Title: Macaca mulatta F6QQP0, Ig-like domain-containing protein

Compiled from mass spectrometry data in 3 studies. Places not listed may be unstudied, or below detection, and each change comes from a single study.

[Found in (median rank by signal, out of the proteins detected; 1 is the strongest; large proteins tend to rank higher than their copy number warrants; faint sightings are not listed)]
- ovary  #50 of 4400 (1 study)
- seminal plasma  #43 of 1600 (1 study)
- femoral vein  #63 of 3300 (1 study)
- ileocecum  #80 of 5300 (1 study)
- carotid artery  #76 of 4500 (1 study)
- facial skin  #79 of 3400 (1 study)
- fallopian tube  #110 of 6400 (1 study)
- spleen  #120 of 6400 (1 study)
- lung  #140 of 6200 (1 study)
- pituitary gland  #170 of 7200 (1 study)
- stomach  #160 of 6600 (1 study)
- duodenum  #160 of 5900 (1 study)
- heart  #260 of 3300 (1 study)
- cecum  #460 of 6500 (1 study)
- adrenal gland  #550 of 7100 (1 study)
- hypothalamus  #930 of 6100 (1 study)
- pancreas  #900 of 5300 (1 study)
- frontal pole  #980 of 6000 (1 study)
- superior temporal gyrus  #1200 of 6000 (1 study)

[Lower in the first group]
- gestation day 110 vs day 85 [albumin-depleted amniotic fluid from pregnant rhesus macaques]: 1.8-fold (n=7)
- gestation day 135 vs day 85 [albumin-depleted amniotic fluid from pregnant rhesus macaques]: 1.4-fold (n=7)